Putative cop-coated vesicle membrane protein p24 (C4B63_17g195), Trypanosoma cruzi

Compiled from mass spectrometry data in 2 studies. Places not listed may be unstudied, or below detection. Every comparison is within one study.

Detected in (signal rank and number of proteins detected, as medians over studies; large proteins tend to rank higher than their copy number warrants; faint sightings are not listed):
• trypomastigotes	#1200 of 2300 (1 study)
• cultured cells (Trypanosoma cruzi with Rattus norvegicus)	#2200 of 3100 (1 study)
• cultured cells	#2200 of 3300 (1 study)

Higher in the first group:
• metacyclic trypomastigotes vs epimastigotes — Trypanosoma cruzi Sylvio X10 metacyclic trypomastigotes purified from culture vs Trypanosoma cruzi Sylvio X10 epimastigotes from axenic culture — 2.8× (n=4)
• amastigotes vs epimastigotes — Trypanosoma cruzi Sylvio X10 amastigotes purified from infected H9-C2 cardiomyocyte cultures vs Trypanosoma cruzi Sylvio X10 epimastigotes from axenic culture — 14× (n=4)
• cell-derived trypomastigotes vs epimastigotes — Trypanosoma cruzi Sylvio X10 cell culture-derived trypomastigotes from infected H9-C2 cardiomyocyte cultures vs Trypanosoma cruzi Sylvio X10 epimastigotes from axenic culture — 15× (n=4)